**Streptomyces coelicolor SCO1839, Transcriptional regulator**

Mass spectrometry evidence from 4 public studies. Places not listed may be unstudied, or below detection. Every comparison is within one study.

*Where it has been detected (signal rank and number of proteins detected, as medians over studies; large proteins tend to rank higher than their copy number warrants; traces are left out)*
* cultured cells | no. 620 of 1800 (4 studies, 110 to 840)

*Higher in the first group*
* 41 h vs 29 h after inoculation (after vs before phosphate depletion), in mycelium of Streptomyces coelicolor M145 from batch fermentations: 2.3× (n=3)
* 65 h vs 33 h after inoculation (after vs before phosphate depletion), in mycelium of Streptomyces coelicolor M1152 from batch fermentations: 1.9× (n=3)
* atrA overexpression vs empty vector, both in scbA deletion strain, 27 h, in Streptomyces coelicolor A3(2) scbA deletion strains grown on solid 79NG medium: 1.9× (n=3)

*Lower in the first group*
* strain 2H1I vs wild type, in Streptomyces coelicolor colonies grown on SFM agar: 1.6× (n=3)
* strain 9H1A vs wild type, in Streptomyces coelicolor colonies grown on SFM agar: 2× (n=3)